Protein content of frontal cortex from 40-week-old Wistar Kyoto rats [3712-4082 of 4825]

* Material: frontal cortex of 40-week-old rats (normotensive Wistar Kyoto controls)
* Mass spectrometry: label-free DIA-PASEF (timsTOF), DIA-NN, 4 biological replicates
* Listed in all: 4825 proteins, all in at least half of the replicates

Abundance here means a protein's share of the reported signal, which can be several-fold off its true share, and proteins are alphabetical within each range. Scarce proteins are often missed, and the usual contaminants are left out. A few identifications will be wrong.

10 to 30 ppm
symbol,protein
AABR07044388.2,Tenascin XB
AABR07060872.1,"Isoform of F1LTN6, Ig-like domain-containing protein"
Abcb9,ABC-type oligopeptide transporter ABCB9
Acadsb,"Short/branched chain specific acyl-CoA dehydrogenase, mitochondrial"
Acbd5,Acyl-CoA-binding domain-containing protein 5
Adgrb3,Adhesion G protein-coupled receptor B3
Adgrg1,Adhesion G-protein coupled receptor G1
Adgrl2,Adhesion G protein-coupled receptor L2
Agps,"Alkyldihydroxyacetonephosphate synthase, peroxisomal"
Akap9,A-kinase anchoring protein 9
Akr1c15,Aldo-keto reductase family 1 member C15
Akt1,RAC-alpha serine/threonine-protein kinase
Als2,Alsin
Amt,Aminomethyltransferase
Ank3,"Isoform of O70511, Ankyrin 3"
Ankrd28,Ankyrin repeat domain 28
Ankrd34a,Ankyrin repeat domain-containing protein 34A
Ankrd49,Ankrd49 protein
Ano8,"Isoform of A0A8I6GCQ3, Anoctamin"
Apoc1,Apolipoprotein C-I
Appl2,DCC-interacting protein 13-beta
Arhgap39,"Isoform of P18890, Rho GTPase activating protein 39"
Arid1a,AT-rich interaction domain 1A
Arih2,RBR-type E3 ubiquitin transferase
Armc6,Armadillo repeat containing 6
Arpc1b,Actin-related protein 2/3 complex subunit 1B
Ascc1,"Isoform of G3V619, Activating signal cointegrator 1 complex subunit 1"
Asph,"Isoform of A0A096MKE0, Aspartate-beta-hydroxylase"
Asphd1,Aspartate beta-hydroxylase domain containing 1
Ate1,Arginyl-tRNA--protein transferase 1
Atg16l1,"Isoform of D3ZFK6, Autophagy related 16-like 1"
Atg2a,"Isoform of D3ZT64, Autophagy related 2A"
Atg5,Autophagy protein 5
B3gat3,"Isoform of D4A4R1, Galactosylgalactosylxylosylprotein 3-beta-glucuronosyltransferase"
Bace1,Beta-secretase 1
Bloc1s1,Biogenesis of lysosome-related organelles complex 1 subunit 1
Bod1,Biorientation of chromosomes in cell division protein 1
C8h11orf54,"Isoform of Q5U2Q3, Similar to RIKEN cDNA 4931406C07"
C9orf72,Guanine nucleotide exchange factor C9orf72 homolog
Ca8,Carbonic anhydrase-related protein
Cacna2d3,Voltage-dependent calcium channel subunit alpha-2/delta-3
Cacnb3,Voltage-dependent L-type calcium channel subunit beta-3
Cacng2,Voltage-dependent calcium channel gamma-2 subunit
Cad,"Isoform of A0A8I5ZMM2, CAD protein"
Camlg,Guided entry of tail-anchored proteins factor CAMLG
Cav1,Caveolin-1
Cavin3,Caveolae-associated protein 3
Cbx1,Chromobox 1
Cc2d1a,Coiled-coil and C2 domain-containing protein 1A
Ccdc28a,"Isoform of A0A8I6AU21, Coiled-coil domain containing 28A"
Ccdc43,Coiled-coil domain-containing protein 43
Cdc37l1,Hsp90 co-chaperone Cdc37-like 1
Cdc42ep2,Cdc42 effector protein 2
Cdc5l,Cell division cycle 5-like protein
Cdk17,Cyclin-dependent kinase 17
Cdkn2c,Cyclin-dependent kinase inhibitor 2C
Celsr2,Cadherin EGF LAG seven-pass G-type receptor 2
Cers6,"Isoform of A0A8I6A742, Ceramide synthase 6"
Cert1,Ceramide transfer protein
Cfdp1,Craniofacial development protein 1
Cfh,Complement factor H
Chm,Rab proteins geranylgeranyltransferase component A 1
Chmp2a,"Isoform of A0A8I5ZY10, Charged multivesicular body protein 2A"
Ciao1,Probable cytosolic iron-sulfur protein assembly protein CIAO1
Ciao2b,Cytosolic iron-sulfur assembly component 2B
Ciao3,Cytosolic iron-sulfur assembly component 3
Clip3,CAP-GLY domain containing linker protein 3
Cmtr1,Cap-specific mRNA (nucleoside-2'-O-)-methyltransferase 1
Cnnm1,Metal transporter
Cnnm2,Metal transporter CNNM2
Cntnap5c,Contactin-associated protein like 5-3
Coa6,Cytochrome c oxidase assembly factor 6
Coa7,Cytochrome c oxidase assembly factor 7
Cog3,"Isoform of Q5XHZ8, Conserved oligomeric Golgi complex subunit 3"
Commd5,COMM domain-containing protein 5
Coq7,"NADPH-dependent 3-demethoxyubiquinone 3-hydroxylase, mitochondrial"
Cox15,Cytochrome c oxidase assembly homolog COX15
Cp,Ceruloplasmin
Cpsf7,Cleavage and polyadenylation specificity factor subunit 7
Crp,C-reactive protein
Crppa,D-ribitol-5-phosphate cytidylyltransferase
Cstf2,"Isoform of A0A8J8XR33, Cleavage stimulation factor, 3' pre-RNA subunit 2"
Cstf3,"Isoform of F1M4W7, Cleavage stimulation factor subunit 3"
Cwf19l1,CWF19 like cell cycle control factor 1
Cyp2d4,Cytochrome P450 2D4
Cyth3,Cytohesin-3
Dab2ip,Disabled homolog 2-interacting protein
Dap3,"Isoform of A0A0G2K264, Small ribosomal subunit protein mS29"
Dapk3,Death-associated protein kinase 3
Dcaf7,DDB1 and CUL4 associated factor 7
Dcp1a,"Isoform of D4AE80, 5'-(N(7)-methylguanosine 5'-triphospho)-[mRNA] hydrolase"
Ddi2,DNA damage inducible 1 homolog 2
Dennd10,"Isoform of F1LNS2, DENN domain containing 10"
Dennd4c,DENN domain containing 4C
Dgkg,Diacylglycerol kinase gamma
Dhcr7,7-dehydrocholesterol reductase
Dhx9,RNA helicase
Dlgap4,Disks large-associated protein 4
Dnajb12,DnaJ heat shock protein family (Hsp40) member B12
Dnajc11,"DnaJ (Hsp40) homolog, subfamily C, member 11"
Dnajc19,"Isoform of A0A8I5ZWI8, DnaJ heat shock protein family (Hsp40) member C19"
Dnajc3,DnaJ homolog subfamily C member 3
Dnajc8,DnaJ homolog subfamily C member 8
Dock9,"Isoform of Q63603, Dedicator of cytokinesis 9"
Dohh,Deoxyhypusine hydroxylase
Drg1,"Isoform of A0A8J8YRV3, Developmentally regulated GTP binding protein 1"
Dtx3,E3 ubiquitin-protein ligase
Dut,Deoxyuridine 5'-triphosphate nucleotidohydrolase
Ears2,"Probable glutamate--tRNA ligase, mitochondrial"
Edc4,Enhancer of mRNA-decapping protein 4
Eif2ak2,"Interferon-induced, double-stranded RNA-activated protein kinase"
Elp4,"Isoform of F1M086, Elongator complex protein 4"
ENSRNOG00000064540,"Isoform of A0A8I6AGQ8, Histone H2B"
Entpd1,Ectonucleoside triphosphate diphosphohydrolase 1
Epha5,Ephrin type-A receptor 5
Ephb2,"Isoform of F1MAJ0, receptor protein-tyrosine kinase"
Eps8,Epidermal growth factor receptor kinase substrate 8
Erlec1,Endoplasmic reticulum lectin
Fads2,Acyl-CoA 6-desaturase
Fam107a,Actin-associated protein FAM107A
Fam107b,Protein FAM107B
FAM120C,Family with sequence similarity 120C
Fam177a1,"Family with sequence similarity 177, member A1"
Fam98c,"Isoform of F1LQ27, Family with sequence similarity 98, member C"
Fbl,rRNA 2'-O-methyltransferase fibrillarin
Frmd8,FERM domain-containing protein 8
Fto,Alpha-ketoglutarate-dependent dioxygenase FTO
Fubp3,"Isoform of G3V829, Far upstream element binding protein 3"
Fxn,"Frataxin, mitochondrial"
Gab1,"Isoform of D3ZAL7, GRB2-associated binding protein 1"
Gabra3,Gamma-aminobutyric acid receptor subunit alpha-3
Gba2,Non-lysosomal glucosylceramidase
Gbf1,Golgi brefeldin A resistant guanine nucleotide exchange factor 1
Gng4,Guanine nucleotide-binding protein subunit gamma
Gnpda2,Glucosamine-6-phosphate isomerase
Golga5,Golgin subfamily A member 5
Golm2,"Isoform of D3ZW58, Golgi membrane protein 2"
Golph3,Golgi phosphoprotein 3
Gorasp2,Golgi reassembly-stacking protein 2
Gosr1,Golgi SNAP receptor complex member 1
Gramd4,GRAM domain containing 4
Grik3,"Glutamate receptor ionotropic, kainate 3"
Grin2b,"Glutamate receptor ionotropic, NMDA 2B"
Hhatl,"Isoform of D4A9P9, Hedgehog acyltransferase-like"
Hs1bp3,HCLS1 binding protein 3
Htatsf1,HIV-1 Tat specific factor 1
Hypk,Huntingtin interacting protein K
Igf1r,Insulin-like growth factor 1 receptor
Ighmbp2,DNA-binding protein SMUBP-2
Inpp5j,"Phosphatidylinositol 4,5-bisphosphate 5-phosphatase A"
Iqgap1,"Isoform of G3V7Q7, IQ motif containing GTPase activating protein 1"
Iqsec3,IQ motif and SEC7 domain-containing protein 3
Itga7,Integrin alpha-7
Kidins220,Kinase D-interacting substrate of 220 kDa
Klc4,Kinesin light chain 4
Ksr2,"Isoform of A0A8I6G920, non-specific serine/threonine protein kinase"
Lamtor4,"Isoform of D4AD29, Ragulator complex protein LAMTOR4"
Letmd1,"Isoform of G3V996, LETM1 domain containing 1"
Lgals3,Galectin-3
Lgmn,Legumain
Lias,"Lipoyl synthase, mitochondrial"
Limch1,"Isoform of A0A8I6AJT8, LIM and calponin homology domains 1"
Lmcd1,"Isoform of Q6AYF2, LIM and cysteine-rich domains 1"
Lmod1,Leiomodin-1
Lpp,Lipoma-preferred partner homolog
Lrfn2,Leucine-rich repeat and fibronectin type-III domain-containing protein 2
Lrrc75a,Leucine rich repeat containing 75A
Lrrtm1,Leucine-rich repeat transmembrane neuronal protein 1
Lrrtm2,Leucine-rich repeat transmembrane neuronal protein 2
Lsm1,"Isoform of D3ZWB1, U6 snRNA-associated Sm-like protein LSm1"
Lynx1,Ly6/neurotoxin 1
Lyrm7,Complex III assembly factor LYRM7
Lztfl1,Leucine zipper transcription factor-like protein 1
Maged2,MAGE family member D2
Mark3,MAP/microtubule affinity-regulating kinase 3
Mars2,"Methionine--tRNA ligase, mitochondrial"
Mavs,Mitochondrial antiviral-signaling protein
Mgrn1,E3 ubiquitin-protein ligase MGRN1
Mia2,MIA SH3 domain ER export factor 2
Mlc1,Modulator of VRAC current 1
Mmab,"Isoform of A0A8I5ZM23, Metabolism of cobalamin associated B"
Mmp17,Matrix metallopeptidase 17
Mms19,"Isoform of M0R6T4, MMS19 nucleotide excision repair protein"
Mob1a,MOB kinase activator 1A
Mobp,Myelin-associated oligodendrocyte basic protein
Morn4,MORN repeat-containing protein 4
Mre11,Double-strand break repair protein MRE11
mrpl11,"Isoform of Q5XIE3, Mitochondrial ribosomal protein L11"
Mrpl13,Mitochondrial ribosomal protein L13
Mrpl14,Large ribosomal subunit protein uL14m
Mrpl28,Large ribosomal subunit protein bL28m
Mrpl35,"Isoform of A0A8I5ZYT3, Large ribosomal subunit protein bL35m"
Mrpl46,Large ribosomal subunit protein mL46
Mrps22,Mitochondrial ribosomal protein S22
Mrps5,"Isoform of D3ZYT2, Mitochondrial ribosomal protein S5"
Mtcl1,Microtubule crosslinking factor 1
Mtrf1l,"Peptide chain release factor 1-like, mitochondrial"
Mycbp2,"Isoform of A0A8I6A4L1, RCR-type E3 ubiquitin transferase"
Mylk,"Isoform of D3ZFU9, Myosin light chain kinase, smooth muscle"
Naa10,"Isoform of A0A8I6A9B2, N-terminal amino-acid N(alpha)-acetyltransferase NatA"
Naa20,"N(alpha)-acetyltransferase 20, NatB catalytic subunit"
Naaa,N-acylethanolamine-hydrolyzing acid amidase
Nacad,NAC alpha domain containing
Napepld,N-acyl-phosphatidylethanolamine-hydrolyzing phospholipase D
Nat8l,N-acetylaspartate synthetase
Nav1,Neuron navigator 1
Nbas,NBAS subunit of NRZ tethering complex
Nemf,"Isoform of A0A8I6A9M7, Nuclear export mediator factor"
Nkiras1,NFKB inhibitor interacting Ras-like 1
Nrbp1,"Isoform of A0A8I6GAD6, Nuclear receptor binding protein 1"
Nrip3,Nuclear receptor interacting protein 3
Nrxn2,Neurexin-2
Nt5c1a,"5'-nucleotidase, cytosolic IA"
Nudcd2,NudC domain-containing protein 2
Nudt12,NAD-capped RNA hydrolase NUDT12
Nup214,Nucleoporin 214
Nup43,LOC683983 protein
Nup58,Nucleoporin p58/p45
Nup62,Nuclear pore glycoprotein p62
Nxn,Nucleoredoxin
Ogn,"Isoform of D3ZVB7, Osteoglycin"
Ophn1,Oligophrenin-1
Osbpl3,"Isoform of D3ZHZ3, Oxysterol-binding protein"
Osbpl6,Oxysterol-binding protein
Osbpl9,"Isoform of F1LRE5, Oxysterol-binding protein"
Ostf1,Osteoclast-stimulating factor 1
Otub2,"Isoform of D3ZAR8, ubiquitinyl hydrolase 1"
Oxa1l,"Isoform of D3ZRH1, OXA1L, mitochondrial inner membrane protein"
Pabpn1,"Isoform of G3V7Z8, Poly(A) binding protein, nuclear 1"
Pak5,Serine/threonine-protein kinase PAK 5
Pals1,Protein PALS1
Pars2,"Probable proline--tRNA ligase, mitochondrial"
Pcp4l1,Purkinje cell protein 4-like 1
Pde12,"2',5'-phosphodiesterase 12"
Pds5b,Sister chromatid cohesion protein PDS5 homolog B
Pdzd8,PDZ domain containing 8
Pecr,Peroxisomal trans-2-enoyl-CoA reductase
Pef1,Peflin
Pgm5,Phosphoglucomutase-like protein 5
Phkg2,"Phosphorylase b kinase gamma catalytic chain, liver/testis isoform"
Phlpp1,PH domain leucine-rich repeat protein phosphatase 1
Phlpp2,PH domain and leucine rich repeat protein phosphatase 2
Phykpl,"Isoform of A0A8J8XD81, 5-phosphohydroxy-L-lysine phospho-lyase"
Pigk,"Isoform of A6HWM4, GPI-anchor transamidase"
Pih1d1,PIH1 domain-containing protein 1
Pik3c3,Phosphatidylinositol 3-kinase catalytic subunit type 3
Pik3ca,"Phosphatidylinositol 4,5-bisphosphate 3-kinase catalytic subunit alpha isoform"
Pip4p1,"Type 1 phosphatidylinositol 4,5-bisphosphate 4-phosphatase"
Plbd2,Putative phospholipase B-like 2
Plekhd1,Pleckstrin homology domain-containing family D member 1
Plekhm2,"Isoform of D4A932, Pleckstrin homology and RUN domain containing M2"
Pmch,Pro-MCH
Pnck,Calcium/calmodulin-dependent protein kinase type 1B
Pnma8b,PNMA family member 8B
Pofut1,GDP-fucose protein O-fucosyltransferase 1
Pofut2,GDP-fucose protein O-fucosyltransferase 2
Ppa2,inorganic diphosphatase
Ppfia4,Liprin-alpha-4
Ppil4,Peptidyl-prolyl cis-trans isomerase
Ppox,Amine oxidase
Ppp1r8,"Protein phosphatase 1, regulatory (Inhibitor) subunit 8"
Prelp,Prolargin
Prkaa2,5'-AMP-activated protein kinase catalytic subunit alpha-2
Prpf40a,Pre-mRNA processing factor 40 homolog A
Prpf6,Pre-mRNA-processing factor 6
Prr36,Proline rich 36
Ptar1,Protein prenyltransferase alpha subunit repeat containing 1
Ptgr3,"Zinc binding alcohol dehydrogenase, domain containing 2"
Ptk7,"Isoform of A0A8I6ALM9, Protein tyrosine kinase 7"
Ptp4a2,Protein tyrosine phosphatase type IVA 2
Ptpn1,Tyrosine-protein phosphatase non-receptor type 1
Ptpn12,"Isoform of G3V7Q4, Tyrosine-protein phosphatase non-receptor type 12"
Ptpre,Receptor-type tyrosine-protein phosphatase epsilon
Ptprg,"Isoform of F1LP13, protein-tyrosine-phosphatase"
Pum2,Pumilio RNA-binding family member 2
Rab11fip2,"Isoform of A0A8I6AF99, RAB11 family interacting protein 2"
Rab3b,Ras-related protein Rab-3B
Rab8a,Ras-related protein Rab-8A
Rabggtb,Geranylgeranyl transferase type-2 subunit beta
Rapgef1,"Isoform of F1M8L9, Rap guanine nucleotide exchange factor 1"
Rell2,RELT-like protein 2
Reps1,"Isoform of A0A8I6GJC5, RALBP1 associated Eps domain containing 1"
Reps2,"Isoform of A0A8I6AED1, RALBP1 associated Eps domain containing protein 2"
RGD1306941,Similar to CG31122-PA
RGD1310429,Similar to Protein Njmu-R1
RGD1563620,"RB binding protein 4, chromatin remodeling factor"
Rig1,"Isoform of D4ADT5, RNA helicase"
Rims3,Regulating synaptic membrane exocytosis protein 3
Rnasel,Ribonuclease L
Rnf123,E3 ubiquitin-protein ligase RNF123
Rnf150,Ring finger protein 150
Rnf181,E3 ubiquitin-protein ligase RNF181
Robo1,Roundabout homolog 1
Sart1,U4/U6.U5 tri-snRNP-associated protein 1
Sbds,Ribosome maturation protein SBDS
Scn3b,Sodium channel regulatory subunit beta-3
Scyl1,N-terminal kinase-like protein
Sdf4,45 kDa calcium-binding protein
Sema4d,Semaphorin 4D
Serpinb1a,Leukocyte elastase inhibitor A
Serpinh1,Serpin H1
Sf1,"Isoform of A0A8I6G7I2, Splicing factor 1"
Sf3b3,"Splicing factor 3b, subunit 3"
Sgsm3,Small G protein signaling modulator 3
Sh2d5,SH2 domain containing 5
Sh3rf1,E3 ubiquitin-protein ligase SH3RF1
Shank3,SH3 and multiple ankyrin repeat domains protein 3
Slc12a6,"Isoform of G3V6N7, Solute carrier family 12, member 6"
Slc16a1,Monocarboxylate transporter 1
Slc25a42,Mitochondrial coenzyme A transporter SLC25A42
Slc25a51,Mitochondrial nicotinamide adenine dinucleotide transporter SLC25A51
Slc43a2,"Isoform of D3ZDC2, Solute carrier family 43 member 2"
Slc4a8,Electroneutral sodium bicarbonate exchanger 1
Slc7a11,Solute carrier family 7 member 11
Slitrk1,"SLIT and NTRK-like family, member 1"
Smyd5,"Isoform of D3ZII8, Histone-lysine N-trimethyltransferase SMYD5"
Snapin,SNARE-associated protein Snapin
Snrk,SNF-related serine/threonine-protein kinase
Snrpa,U1 small nuclear ribonucleoprotein A
Snrpn,Small nuclear ribonucleoprotein-associated protein N
Snx7,Sorting nexin 7
Specc1,Sperm antigen with calponin homology and coiled-coil domains 1
Ssr3,Translocon-associated protein subunit gamma
Steap3,Metalloreductase STEAP3
Stim2,Stromal interaction molecule 2
Stk3,Serine/threonine-protein kinase 3
Sun2,"Isoform of A0A8I6AC00, Sad1 and UNC84 domain containing 2"
Taok2,Serine/threonine-protein kinase TAO2
Tapt1,"Isoform of D4A533, Transmembrane anterior posterior transformation 1"
Tbc1d23,"Isoform of D4AAH9, TBC1 domain family member 23"
Tbck,TBC1 domain containing kinase
Tcea1,Transcription elongation factor A protein 1
Tceal1,Transcription elongation factor A protein-like 1
Tenm1,Teneurin transmembrane protein 1
Tenm2,Teneurin-2
Tfrc,Transferrin receptor protein 1
Tgm2,Protein-glutamine gamma-glutamyltransferase 2
Thnsl1,Threonine synthase-like 1
Thnsl2,Threonine synthase-like 2
Thsd7a,Thrombospondin type 1 domain containing 7A
Timm10b,Mitochondrial import inner membrane translocase subunit Tim10 B
Tm9sf3,Transmembrane 9 superfamily member
Tm9sf4,Transmembrane 9 superfamily member 4
Tmcc2,Transmembrane and coiled-coil domain family 2
Tmem121b,Transmembrane protein 121B
Tmem135,Transmembrane protein 135
Tmem87a,"Isoform of A0A8I6GIL4, Transmembrane protein 87A"
Tomm22,Mitochondrial import receptor subunit TOM22 homolog
Tpgs1,Tubulin polyglutamylase complex subunit 1
Trappc14,Trafficking protein particle complex subunit 14
Trmu,Mitochondrial tRNA-specific 2-thiouridylase 1
Tssc4,U5 small nuclear ribonucleoprotein TSSC4
Ttc19,"Tetratricopeptide repeat protein 19, mitochondrial"
Uap1,UDP-N-acetylglucosamine pyrophosphorylase 1
Ubac1,Ubiquitin-associated domain-containing protein 1
Ube2f,NEDD8-conjugating enzyme UBE2F
Ube2g2,"Isoform of B2RYD0, Ubiquitin-conjugating enzyme E2G 2"
Uckl1,"Isoform of A0A8I5ZVU1, Uridine-cytidine kinase"
Usp31,ubiquitinyl hydrolase 1
Usp8,ubiquitinyl hydrolase 1
Vip,VIP peptides
Vkorc1l1,Vitamin K epoxide reductase complex subunit 1-like protein 1
Vps36,Vacuolar protein-sorting-associated protein 36
Xkr4,XK-related protein 4
Xpnpep3,Xaa-Pro aminopeptidase 3
Xpo5,Exportin 5
Xrcc4,X-ray repair cross complementing 4
Zfp330,Zinc finger protein 330
Zfpl1,Zinc finger protein-like 1
Zpr1,"Isoform of A0A8I6AUQ7, ZPR1 zinc finger"
Zw10,Centromere/kinetochore protein zw10 homolog